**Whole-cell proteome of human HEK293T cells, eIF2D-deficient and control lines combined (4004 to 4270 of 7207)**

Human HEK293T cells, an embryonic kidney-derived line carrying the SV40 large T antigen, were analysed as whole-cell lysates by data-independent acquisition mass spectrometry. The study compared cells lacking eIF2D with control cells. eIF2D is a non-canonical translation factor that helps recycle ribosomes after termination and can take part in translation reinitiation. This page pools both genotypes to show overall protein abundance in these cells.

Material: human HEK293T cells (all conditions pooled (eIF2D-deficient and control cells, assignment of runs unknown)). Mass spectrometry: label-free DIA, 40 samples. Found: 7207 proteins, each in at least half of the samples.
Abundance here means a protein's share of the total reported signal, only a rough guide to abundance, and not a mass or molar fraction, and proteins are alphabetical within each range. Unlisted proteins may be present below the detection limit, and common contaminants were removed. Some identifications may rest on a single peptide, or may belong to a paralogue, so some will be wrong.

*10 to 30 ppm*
- ABHD16A
- ABI2
- ADO
- AGAP3
- AGO3/AGO2/AGO1
- AGPAT3
- AKIRIN2
- ALDH16A1
- ALG2
- ALKBH2
- AMFR
- ANAPC2
- ANKEF1
- ARAP1
- ARHGAP35
- ARHGEF18
- ARMH3
- ARV1
- ATAD2B
- ATG2A
- ATG9A
- ATP6V0A2
- ATP6V1D
- ATR
- ATXN2L
- BAIAP2L1
- BCL9
- BEND3
- BET1L
- BIN1
- BLOC1S3
- BPGM
- BRD3
- BRPF3
- BTD
- C12orf57
- C5orf22
- C8orf82
- CACTIN
- CAP2
- CAPN7
- CASP8
- CDCA5
- CDKN2AIP
- CERS1
- CFAP36
- CHCHD2
- CHD6/CHD8
- CMBL
- CNNM3
- CNOT6
- CNOT6L/CNOT6
- COG1
- COG7
- COG8
- COMMD6
- CRBN
- CRLF3
- CRTC2
- CSNK1G2/CSNK1G3
- CSPG5
- CST3
- CTU1
- CTU2
- CZIB
- DAXX
- DDHD1
- DNAH6
- DRAP1
- DTNBP1
- DUS1L
- DUSP12
- EGLN1
- ELP6
- EML3
- ENDOG
- ENO2
- EPHA7
- EPN1
- ERCC4
- EXTL2
- FAM162A
- FBXW11
- FLVCR1
- FN3KRP
- FRA10AC1
- FREM2
- FRYL
- FTH1
- GAB1
- GFM2
- GK
- GLT8D1
- GMEB2
- GNB2
- GON7
- GPAM
- GTPBP3
- GXYLT1
- HAGH
- HAUS2
- HEBP1
- HMGCR
- HSF1
- HSPA12A
- IFRD2
- IFT70A
- IKBKG
- ING3
- INO80C
- INTS10
- ITGA6
- KDM2B
- KDM5A
- KIF1B
- KPNA4
- LGALS3BP
- LPP
- LRRC20
- LRRC41
- MAD1L1
- MAGED1
- MAN1B1
- MAN2A1
- MAP4K5
- MBIP
- MBOAT2
- MCFD2
- MCM8
- MDP1
- MEAF6
- MECR
- MED26
- MEMO1
- METAP2
- MFSD1
- MFSD3
- MITD1
- MPHOSPH6
- MPZL1
- MRPL40
- MRPS14
- MTF2
- MTMR1
- MTX2
- MVK
- MZT2B/MZT2A
- NARF
- NCBP2AS2
- NEDD1
- NEDD4L
- NHEJ1
- NKX2-5
- NOVA1/NOVA2
- NPRL3
- NRDE2
- NSMCE1
- OSGEPL1
- OTUD5
- OXSM
- PAAF1
- PACSIN3
- PARP2
- PCYOX1L
- PCYT2
- PDK2
- PEX16
- PHKG2
- PIK3R2/PIK3R1/PIK3R3
- PIP5K1A
- PKIG
- PLXNA2/PLXNA3/PLXNA1
- PNPLA6
- POGLUT3
- POLB
- POU2F1
- PPP2R5E
- PREPL
- PRKACB
- PRORP
- PROSER2
- PRPF18
- PRPF39
- PRTFDC1
- PSEN2
- RAB24
- RABEP1
- RABL2A/RABL2B
- RB1
- RETSAT
- REXO4
- RIPK2
- RNF113A
- RNF213
- RRAS/RRAS2
- RRAS2
- RRP7A
- RTF2
- SAMD1
- SASS6
- SBNO1
- SDHAF3
- SELENOH
- SELENON
- SELENOT
- SGPL1
- SH3BGRL2
- SHC1
- SHCBP1
- SHPRH
- SIKE1
- SKA2
- SLAIN1
- SLC25A19
- SLC6A6
- SLIT2
- SLTM
- SMAP
- SNTB2
- SPC25
- SPINDOC
- SQSTM1
- STARD3NL
- STK3
- STK38
- STXBP2
- TAF1A
- TAF9B
- TAMM41
- TEFM
- TERF2
- THADA
- THAP11
- TM9SF4
- TMA16
- TMEM126A
- TMEM209
- TMEM223
- TMEM87A
- TOR1AIP2
- TPP1
- TRAPPC8
- TRIM26
- TRIP11
- TSG101
- UBE4B
- UBL7
- UBTD2/UBTD1
- UCKL1
- UHRF2/UHRF1
- UQCRQ
- USP1
- VAMP2
- VMA12
- VPS13A
- VPS26B
- VPS28
- WASF1
- WASHC2A/WASHC2C
- WHR1
- WNK1
- YES1/SRC
- YIPF5
- ZC3HC1
- ZFYVE16
- ZNF703
- ZZEF1